## Alpha-1-acid glycoprotein 3 (Orm3), Mus musculus [Q63805]

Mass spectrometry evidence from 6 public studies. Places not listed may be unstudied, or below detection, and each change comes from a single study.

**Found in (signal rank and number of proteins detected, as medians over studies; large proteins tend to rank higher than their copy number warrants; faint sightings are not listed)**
- seminal vesicle fluid | rank 27 of 530 (2 studies, 24 to 30)
- urine | rank 480 of 1300 (2 studies, 200 to 760)

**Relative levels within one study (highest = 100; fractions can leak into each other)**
- dorsal root ganglion 100

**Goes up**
- SEKI melanoma xenograft cachexia vs tumour-free controls, females, in liver of BALB/c nude mice: 1.6x (n=2)
- SEKI melanoma xenograft cachexia vs tumour-free controls, males, in liver of BALB/c nude mice: 1.8x (n=2)

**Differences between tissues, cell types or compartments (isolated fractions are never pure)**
- dorsal spinal cord vs dorsal root ganglia, in Mus musculus: quantified only in DRG (n=6)